Large ribosomal subunit protein uL24m (Mrpl24), Mus musculus

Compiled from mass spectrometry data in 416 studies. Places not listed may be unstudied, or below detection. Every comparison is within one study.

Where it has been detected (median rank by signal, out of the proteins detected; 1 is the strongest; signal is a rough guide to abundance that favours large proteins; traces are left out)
* kidney tubules; no. 990 of 6100 (2 studies, 880 to 1100)
* spinal cord stem cell cultures; no. 1400 of 7700 (1 study)
* small intestine; no. 1200 of 6000 (2 studies, 1100 to 1400)
* hepatocytes; no. 1300 of 6600 (3 studies, 900 to 1500)
* J774A.1 cells; no. 1300 of 5900 (1 study)
* naive CD4+ T cells; no. 1200 of 4200 (2 studies)
* hematopoietic progenitor cells; no. 1500 of 6600 (1 study)
* Neuro-2a cells; no. 1600 of 6900 (3 studies, 1500 to 1800)
* intestinal epithelial cells; no. 1700 of 7300 (1 study)
* glomerulus; no. 1600 of 6200 (4 studies, 990 to 3600)
* adipose tissue; no. 1600 of 6500 (1 study)
* RAW264.7 cells; no. 1500 of 5300 (3 studies, 1400 to 2600)
* heart left ventricle; no. 1300 of 4200 (5 studies, 820 to 1900)
* left ventricle; no. 1400 of 4800 (5 studies, 1100 to 1800)
* small intestine epithelium; no. 1400 of 4900 (1 study)
* colon epithelium (Mus musculus with Citrobacter rodentium); no. 1700 of 6300 (1 study)
* right ventricle; no. 1500 of 4900 (3 studies, 1200 to 1600)
* large intestine; no. 1900 of 7300 (1 study)
* KP-1 cells; no. 1300 of 3600 (1 study)
* intestinal organoids; no. 1600 of 5300 (2 studies)
* cancer-associated fibroblasts; no. 1700 of 5500 (1 study)
* activated CD4+ T cells; no. 1600 of 4600 (2 studies, 1300 to 1900)
* intestinal crypts; no. 1500 of 4100 (1 study)
* BMA3.1A7 cells; no. 1800 of 5500 (1 study)
* mIMCD-3 cells; no. 1800 of 5100 (2 studies, 1600 to 1900)
* brown adipose tissue; no. 1700 of 4600 (9 studies, middle half 1400 to 1800)
* CGR8 cells; no. 1900 of 6000 (1 study)
* primary myoblasts; no. 1800 of 5000 (2 studies)
* muscle-tendon junction; no. 1500 of 3400 (1 study)
* leukemia stem cells; no. 2000 of 6100 (2 studies, 1600 to 2300)
* colon (Mus musculus with Citrobacter rodentium); no. 1800 of 4700 (1 study)
* induced regulatory T cells; no. 1600 of 3800 (1 study)
* left atrium; no. 1900 of 5300 (2 studies, 1700 to 2100)
* small cell lung cancer cells; no. 2000 of 5700 (1 study)
* neural stem cells; no. 2100 of 6500 (2 studies, 2100 to 2200)
* cardiomyocytes; no. 1700 of 3900 (2 studies, 1200 to 2100)
* hepatoma cells; no. 2500 of 8600 (1 study)
* heart; no. 1700 of 4200 (23 studies, middle half 1400 to 2100)
* C2C12 myotubes; no. 2000 of 5300 (2 studies, 1300 to 2600)
* kidney; no. 2000 of 5500 (20 studies, middle half 1800 to 2400)
* CD8+ T cells; no. 2200 of 6700 (12 studies, middle half 1800 to 2700)
* anterior presomitic mesoderm; no. 2400 of 7500 (1 study)
* colon; no. 2400 of 7500 (5 studies, 2000 to 4900)
* γδT17 cells; no. 2200 of 6100 (1 study)
* somites; no. 2400 of 7500 (1 study)
* MEF cells; no. 2000 of 5100 (1 study)
* posterior presomitic mesoderm; no. 2400 of 7400 (1 study)
* spermatogonia; no. 2400 of 7300 (1 study)
* right atrium; no. 2100 of 5500 (2 studies, 1900 to 2300)
* BV-2 cells; no. 2200 of 6200 (3 studies, 2200 to 2600)
* primary neurons; no. 2700 of 9200 (1 study)
* osteoclasts; no. 1700 of 3400 (1 study)
* GT1-7 cells; no. 1900 of 4200 (1 study)
* neuroblastoma tumor; no. 2600 of 8200 (2 studies, 2000 to 3300)
* bone marrow inflammatory monocytes; no. 2400 of 6700 (1 study)
* paw skin; no. 2400 of 6900 (2 studies, 1300 to 3600)
* IMG microglial cells; no. 2600 of 7700 (2 studies, 2400 to 2800)
* Hoxb8-FL cells; no. 1500 of 2600 (1 study)
* immortalized bone marrow-derived macrophages; no. 2100 of 5100 (3 studies, 1200 to 3200)
* activated splenocytes; no. 2100 of 5000 (1 study)
* tenocytes; no. 2400 of 6200 (1 study)
* soleus muscle; no. 2100 of 4800 (5 studies, 1700 to 2700)
* E0771 cells; no. 2400 of 6000 (1 study)
* intestine; no. 2700 of 7600 (3 studies, 2600 to 5000)
* pancreatic cancer cells; no. 2600 of 7100 (1 study)
* blastocyst; no. 2200 of 5200 (2 studies, 2000 to 2500)
* liver; no. 2300 of 5200 (65 studies, middle half 1900 to 2600)
* kidney medullary cells; no. 2100 of 4200 (1 study)
* Hepa 1-6 cells; no. 2500 of 6100 (2 studies, 1500 to 3500)
* AML12 cells; no. 2400 of 5800 (2 studies, 1900 to 3000)
* skeletal muscle; no. 2000 of 3800 (7 studies, 1200 to 3500)
* forebrain excitatory neurons; no. 2200 of 4700 (1 study)
* tibialis anterior muscle; no. 1800 of 3000 (1 study)
* gonadal adipose tissue; no. 2600 of 6400 (1 study)
* fibroblasts; no. 2900 of 7900 (1 study)
* colon epithelial cells; no. 2600 of 5800 (4 studies, 1500 to 3600)
* cortical neurons; no. 2600 of 6000 (5 studies, 1500 to 4600)
* cardiac outflow tract; no. 2700 of 6200 (1 study)
* splenic red pulp macrophages; no. 2700 of 6400 (1 study)
* C2C12 cells; no. 2700 of 6100 (2 studies, 2300 to 3000)
* pluripotent stem cells; no. 2900 of 7000 (1 study)
* MH22a cells; no. 2800 of 6300 (1 study)
* CD4+ T cells; no. 3000 of 7100 (6 studies, 2100 to 4000)
* cultured hippocampal neurons; no. 2400 of 4400 (1 study)
* quadriceps muscle; no. 2300 of 4200 (2 studies, 1200 to 3300)
* Hoxb8 progenitor cells; no. 2400 of 4800 (1 study)
* muscle stem cells; no. 2700 of 5900 (2 studies)
* hippocampal neurons; no. 3000 of 7300 (2 studies, 2600 to 3400)
* muscle; no. 2100 of 3500 (2 studies, 2000 to 2200)
* lymph node T cells; no. 3000 of 7000 (1 study)
* primary hepatocytes; no. 2500 of 4900 (2 studies, 2100 to 2900)
* gastrocnemius muscle; no. 2200 of 3800 (4 studies, 1700 to 3300)
* B16 cells; no. 2700 of 5600 (1 study)
* spermatocytes; no. 3000 of 7000 (1 study)
* MIN6 cells; no. 3300 of 8300 (1 study)
* pancreatic cancer organoids; no. 2600 of 5100 (1 study)
* thymus; no. 3200 of 7800 (3 studies, 2200 to 3500)
* reprogrammed hepatocytes; no. 2300 of 3800 (1 study)
* embryonic fibroblasts; no. 3000 of 6700 (15 studies, middle half 2400 to 3900)
* dorsal root ganglion; no. 3500 of 8800 (2 studies, 3200 to 3700)
* Pfa1 cells; no. 2400 of 4100 (1 study)
* pancreatic epithelial cells; no. 2700 of 5400 (1 study)
* spinal cord neural stem cells; no. 2700 of 5400 (1 study)
* immortalized macrophages; no. 2600 of 4900 (1 study)
* Y1 cells; no. 2200 of 3400 (1 study)
* preosteoclasts; no. 2800 of 5600 (1 study)
* LM3 cells; no. 2900 of 5800 (1 study)
* T cells; no. 2900 of 6100 (3 studies, 2700 to 3100)
* B16-F10 cells; no. 3200 of 7400 (1 study)
* diaphragm; no. 3000 of 6100 (1 study)
* KPK cells; no. 2300 of 3700 (1 study)
* subcutaneous white adipose tissue; no. 3200 of 7100 (2 studies, 2800 to 3500)
* bone marrow; no. 3300 of 7600 (2 studies, 2300 to 4400)
* tendon; no. 2300 of 3600 (1 study)
* embryonic stem cells; no. 2900 of 5500 (18 studies, middle half 2300 to 3100)
* bone marrow-derived macrophages; no. 3100 of 6200 (6 studies, 2300 to 3700)
* cecum; no. 2600 of 4200 (1 study)
* pancreatic islets; no. 3600 of 8400 (3 studies, 2800 to 5400)
* naive CD8+ T cells; no. 2600 of 4300 (1 study)
* blood progenitor cells; no. 3600 of 8300 (1 study)
* cortical neurons (Mus musculus with West Nile virus); no. 2800 of 4800 (1 study)
* iKras PDAC cells; no. 2800 of 5100 (1 study)
* ovary; no. 3300 of 6900 (2 studies, 2900 to 3700)
* hypothalamus; no. 3400 of 7100 (3 studies, 2400 to 3500)
* cultured microglia; no. 3400 of 7000 (1 study)
* spleen; no. 3700 of 8200 (6 studies, 1200 to 4900)
* activated B cells; no. 3600 of 7800 (2 studies, 3100 to 4100)
* gonadal white adipocytes; no. 3600 of 7600 (1 study)
* thalamus; no. 3900 of 8800 (1 study)
* macrophages; no. 3100 of 5500 (2 studies, 2500 to 3600)
* proximal colon; no. 3200 of 5900 (1 study)
* Ba/F3 cells; no. 3100 of 5700 (1 study)
* spleen B cells; no. 3200 of 5900 (2 studies, 3000 to 3400)
* hippocampus; no. 3400 of 6700 (8 studies, middle half 3100 to 3600)
* cytotoxic T cells; no. 3400 of 6600 (5 studies, 2800 to 3800)
* NIH-3T3 cells; no. 3200 of 5700 (5 studies, 1900 to 4400)
* retinal progenitor cells; no. 2900 of 4700 (1 study)
* Hoxb8-derived neutrophils; no. 2700 of 3900 (1 study)
* mast cells; no. 3500 of 6600 (1 study)
* stomach; no. 3700 of 7700 (3 studies, 2600 to 4400)
* Paneth cells (Mus musculus with Salmonella enterica); no. 2900 of 4600 (1 study)
* lung adenocarcinoma cells; no. 3200 of 5500 (1 study)
* prefrontal cortex; no. 3300 of 5700 (2 studies, 2900 to 3600)
* spinal cord macrophages; no. 3900 of 8400 (1 study)
* LLC cells; no. 3200 of 5500 (1 study)
* bone marrow pro/pre-B cells; no. 2800 of 4200 (1 study)
* astrocytes; no. 3600 of 6800 (2 studies, 3100 to 4100)
* subcutaneous adipose tissue; no. 4100 of 8700 (1 study)
* cerebral cortex; no. 3700 of 7000 (5 studies, 3000 to 4000)
* bEnd.3 cells; no. 3200 of 5300 (2 studies, 2900 to 3500)
* Paneth cells; no. 3000 of 4600 (1 study)
* Th17 cells; no. 3500 of 6000 (1 study)
* distal colon; no. 3400 of 6000 (1 study)
* round spermatids; no. 3800 of 7000 (1 study)
* cerebellum; no. 3700 of 6900 (3 studies, 1600 to 3800)
* pancreas; no. 3900 of 7400 (2 studies, 3700 to 4100)
* brain; no. 3700 of 6600 (20 studies, middle half 2800 to 4300)
* liver-recruited macrophages; no. 3100 of 4600 (1 study)
* visceral adipose tissue; no. 4300 of 8700 (1 study)
* ileum; no. 3600 of 6100 (1 study)
* pelvis; no. 3600 of 6100 (1 study)
* preCFU-E bone marrow progenitors; no. 3100 of 4400 (1 study)
* MutuDC cells; no. 3700 of 6400 (1 study)
* forebrain; no. 4000 of 7600 (1 study)
* femur; no. 3700 of 6200 (1 study)
* lung tumor; no. 3400 of 5500 (1 study)
* podocytes; no. 4000 of 7400 (1 study)
* calvarial osteoblasts; no. 3200 of 4800 (1 study)
* B cells; no. 3600 of 6000 (3 studies, 2000 to 4500)
* peritoneal macrophages; no. 3900 of 6800 (1 study)
* embryo; no. 3500 of 5400 (2 studies, 3100 to 3800)
* gastruloids; no. 3400 of 5000 (1 study)
* forearm bone; no. 3900 of 6400 (1 study)
* microglia; no. 4000 of 6800 (4 studies, 3600 to 4500)
* lung fibroblasts; no. 4100 of 7100 (1 study)
* head; no. 3700 of 5800 (1 study)
* thoracic aorta; no. 4400 of 7900 (1 study)
* skin fibroblasts; no. 3600 of 5400 (1 study)
* mini-oocytes; no. 3900 of 6000 (1 study)
* testis; no. 4600 of 8400 (3 studies, 3300 to 5700)
* lung; no. 4200 of 6600 (6 studies, 1900 to 4700)
* embryo head; no. 4500 of 7400 (1 study)
* striatum; no. 4600 of 7800 (3 studies, 2600 to 4800)
* kidney glomerulus; no. 5000 of 8800 (1 study)
* sciatic nerve; no. 4500 of 7100 (2 studies, 4000 to 5000)
* ML-1 cells; no. 4500 of 7000 (1 study)
* Th2 cells; no. 4500 of 7200 (2 studies, 4200 to 4800)
* cortex; no. 4500 of 6700 (1 study)
* retina; no. 4900 of 7700 (1 study)
* glomeruli; no. 5900 of 9700 (1 study)

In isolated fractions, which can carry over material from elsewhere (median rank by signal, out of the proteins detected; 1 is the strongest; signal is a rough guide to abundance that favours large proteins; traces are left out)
* macrophages, ribosomes; no. 240 of 1400 (1 study)
* heart, mitochondria; no. 350 of 1500 (4 studies, 220 to 410)
* neocortex, 80S ribosomes; no. 500 of 2200 (1 study)
* brown adipose tissue, mitochondria; no. 700 of 4300 (1 study)
* brown adipocytes, mitochondria; no. 630 of 3200 (1 study)
* small intestinal epithelial cells, membranes; no. 1100 of 6400 (1 study)
* GT1-7 cells, mitochondria; no. 800 of 3400 (1 study)
* hepatic stellate cells, membranes; no. 980 of 3900 (1 study)
* heart left ventricle, soluble fraction; no. 1200 of 5500 (1 study)
* kidney, nuclear extract; no. 1500 of 7200 (1 study)
* embryonic stem cells, nucleus; no. 1500 of 6700 (1 study)
* mesothelial cells, membranes; no. 1700 of 6000 (1 study)
* bone marrow, membranes; no. 2100 of 8500 (1 study)

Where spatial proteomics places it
* mitochondrion; cortical neurons, primary neurons, liver, E14TG2a cells

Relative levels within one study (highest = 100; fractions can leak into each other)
* left ventricle 100, right ventricle 84, left atrium 44, right atrium 38
* kidney 100, lung 51, thymus 37, spleen 18
* blastocyst 100, late 1-cell embryo 44, morula 43, 4-cell embryo 42, down to MII oocytes 29
* BV-2 cells 100, cultured microglia 29, microglia 16
* kidney 100, liver 89, brain 51
* heart 100, small intestine 75, kidney 62, large intestine 50, down to lung 13
* paw skin 100, dorsal root ganglion 29, dorsal spinal cord 25, sciatic nerve 8
* fractions of 4T1 cells: motile vesicles 100, blebbisomes 59, 2800 g pellet 16, large extracellular vesicles 5, down to small extracellular vesicles 1

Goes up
* primary B cells from mouse lymph nodes, activated in culture; LPS + IL-4 stimulation vs naive: 2.4x (n=3)
* primary B cells from mouse lymph nodes; activated vs naive: 1.5x (n=3)
* B cells purified from lymph nodes of adult C57BL/6 mice; anti-CD40 + IL-4 (40 h) vs naive: 2.2x (n=3)
* B cells purified from lymph nodes of adult C57BL/6 mice; anti-IgM (40 h) vs naive: 1.9x (n=3)
* B cells purified from lymph nodes of adult C57BL/6 mice; anti-IgM + anti-CD40 (40 h) vs naive: 2.3x (n=3)
* B cells purified from lymph nodes of adult C57BL/6 mice; anti-IgM + anti-CD40 + IL-4 (40 h) vs naive: 2.5x (n=3)
* B cells purified from lymph nodes of adult C57BL/6 mice; anti-IgM + IL-4 (40 h) vs naive: 2.4x (n=3)
* membrane fraction of bone marrow cells from INR leukemic mice co-cultured with bone marrow endothelial cells; Compound 27 Elovl1 inhibitor (7 days) vs vehicle: 2x (n=3)
* primary CD4+ T cells from mice transduced with an empty vector; CD3/CD28 activation for 48 h vs non-stimulated, empty vector: 1.5x (n=4)
* CD8 T cells from spleen of mice; Ant2 knockout vs wild type: quantified only in Ant2 knockout (n=5)
* mouse embryonic fibroblasts and early iPSC colonies during reprogramming with Yamanaka factors; CYLD-deficient vs wild-type, day 3 of reprogramming: 1.6x (n=3)
* mouse embryonic fibroblasts and early iPSC colonies during reprogramming with Yamanaka factors; CYLD-deficient vs wild-type, day 4 of reprogramming: 2x (n=3)
* immortalized mouse embryonic fibroblasts; Clpp knockout plus Lonp1 knockdown vs control: 3.1x (n=3)
* immortalized mouse embryonic fibroblasts; Lonp1 siRNA knockdown vs non-targeting siRNA, both in Clpp knockout cells: 2.1x (n=3)
* mouse E14Tg2a embryonic stem cells; 2iL to serum/LIF for 3 days vs 2iL: 1.6x (n=3)
* gastrocnemius muscle of adult male mice; COX10 knockout vs wild type: 3.8x (n=3)
* heart of young mice; cardiac-specific Cox10 knockout vs wild type: 1.6x (n=5)
* Percoll-purified mitochondria from hearts of mice; Lrpprc knockout vs control: 2.4x (n=3)
* Percoll-purified mitochondria from hearts of mice; Lrpprc knockout vs control at 7 weeks of age: 1.5x (n=4)
* kidney of C57BL/6J mice; 4 weeks vs 1 week of age: 1.5x (n=10)
* liver of mice; liver-specific Lonp1 knockout vs wild type: 4.1x (n=3)
* oocyte-like cells (mini-oocytes) induced in culture from mouse embryonic stem cells vs fully grown oocytes collected from ovaries of mice; 4F mini-oocytes (day 21) vs in vivo fully grown oocytes: 2x (n=3)
* oocyte-like cells (mini-oocytes) induced in culture from mouse embryonic stem cells vs fully grown oocytes collected from ovaries of mice; 8F mini-oocytes (day 21) vs in vivo fully grown oocytes: 2x (n=3)
* primary hepatocytes isolated from liver of adult male C57BL/6NTac mice and 2D-cultured vs liver of adult male C57BL/6NTac mice; 24 h 2D culture of primary hepatocytes vs whole liver: quantified only in Cultured 24 h (n=8)
* subcutaneous white adipose tissue of male C57BL/6J mice; cold (5 °C) vs thermoneutral (30 °C), 3 weeks: 2.6x (n=5)
* white adipose tissue of mice; 5% protein vs 20% protein diet, both high-carbohydrate, wild type: 3x (n=4)

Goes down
* interscapular brown adipose tissue of mice; high-fat diet vs normal chow diet: 1.4x (n=4)
* C2C12 mouse myotubes; sorafenib vs DMSO: 1.6x (n=3)
* in vitro activated cytotoxic T lymphocytes from mouse, maintained in IL-2; Usp30 knockout vs wild type, IL-2 maintained: 3.5x (n=4)
* in vitro activated cytotoxic T lymphocytes from mouse, maintained in IL-2; Usp30 knockout vs wild type, both restimulated with anti-CD3 for 4.5 h: 7.6x (n=4)
* in vitro activated cytotoxic T lymphocytes from mouse, maintained in IL-2; Usp30 knockout vs wild type, both restimulated with anti-CD3 for 4.5 h plus cycloheximide: 4.5x (n=4)
* ZFP143-FKBP knock-in E14 mouse embryonic stem cells; dTAG-V1 (24 h) vs DMSO: 2x (n=4)
* mouse EPP2 pancreatic cancer cells with doxycycline-induced Cas9; 50 nM rapamycin (40 h) vs DMSO in Elp3 knockout cells: 2.2x (n=5)
* ultrapure mitochondria isolated from hearts of 17-week-old mice; Ssbp1 knockout vs control: 1.5x (n=5)
* Percoll-purified mitochondria from hearts of mice; Polrmt knockout vs control: 4.9x (n=9)
* Percoll-purified mitochondria from hearts of mice; Tfam knockout vs control: 4.8x (n=2)
* Percoll-purified mitochondria from hearts of mice; Twnk knockout vs control: 2.2x (n=3)
* NP-40 soluble fraction of left ventricles of 14-17 week old mice; Rbm20 R636Q knock-in vs wild type: 1.4x (n=6)
* left ventricular heart tissue of mice with cardiomyocyte-selective Rhot1/2 deletion or controls; cardiomyocyte Rhot1/2 knockout vs control, at 4 weeks of age: 1.4x (n=6)
* kidney of adult mice; unilateral ureteral obstruction vs sham operation: 2.4x (n=5)
* liver tissue of adult male C57BL/6N mice on a high-fat diet; IMT vs vehicle, both on a high-fat diet: 2.5x (n=3)
* ultrapure mitochondria isolated from liver of adult male C57BL/6N mice on a chow diet; IMT vs vehicle, both on a chow diet: 3.6x (n=3)
* ultrapure mitochondria isolated from liver of adult male C57BL/6N mice on a high-fat diet; IMT vs vehicle, both on a high-fat diet: 3.8x (n=3)
* cultured primary mouse mast cells; IgE, IL-4 and IL-33 vs untreated: 1.7x (n=4)
* oocytes isolated from mouse ovaries; postnatal day 5 vs day 2: 1.7x (n=6)
* oocytes isolated from mouse ovaries; postnatal day 15 vs day 10: 2.3x (n=6)
* right ventricle of mice; Pkp2 conditional knockout vs control: 1.5x (n=5)
* skeletal muscle of C57BL/6N mice; CAG-TFAM overexpression vs control: 3.6x (n=4)

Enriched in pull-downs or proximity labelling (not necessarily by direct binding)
* anti-FLAG pull-downs from nuclear extracts of mouse E14 embryonic stem cells; Mta3-FLAG pull-down vs untagged control pull-down: quantified only in Mta3 bait (n=3, technical repeats)
* EU-RNA click-chemistry pull-downs from mouse embryonic stem cells; EU-labelled vs no-EU control, 2 h of NANOG degradation: quantified only in EU 2 h (n=3)
* EU-RNA click-chemistry pull-downs from mouse embryonic stem cells; EU-labelled vs no-EU control, 6 h of NANOG degradation: quantified only in EU 6 h (n=3)
* TRAP eluates from hearts of RiboTag mice; HA ribosome pull-down vs control without HA, sham surgery: 2.6x (n=4)
* TRAP eluates from hearts of RiboTag mice; HA ribosome pull-down vs control without HA, after transverse aortic constriction: 5.2x (n=4)

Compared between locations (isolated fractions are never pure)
* extracellular vesicles from mouse 4T1 breast cancer cells; MoVes vs small EVs: 100x higher (n=3)
* extracellular vesicles from mouse 4T1 breast cancer cells; MoVes vs large EVs: 18x higher (n=3)
* Mus musculus; kidney vs brain: 1.9x higher (n=2)
* Mus musculus nuclear extract; kidney vs liver, ZT4: 1.6x higher (n=3)
* heart tissue of mice; left atrium vs left ventricle: 2.1x lower (n=3)
* Mus musculus; liver vs brain: 1.7x higher (n=2)
* Mus musculus; lung vs kidney: 2.2x lower (n=3)
* Mus musculus nuclear extract; lung vs liver, ZT7: 1.7x lower (n=3)
* Mus musculus nuclear extract; lung vs liver, ZT10: 2.8x lower (n=3)
* heart tissue of mice; right atrium vs right ventricle: 2.2x lower (n=3)
* soleus muscle of mice, dissected into parts; tendon vs central muscle: 3x lower (n=4)
* soleus muscle of mice, dissected into parts; tendon vs muscle-tendon junction: 2.3x lower (n=4)
* Mus musculus; thymus vs spleen: 1.7x higher (n=3)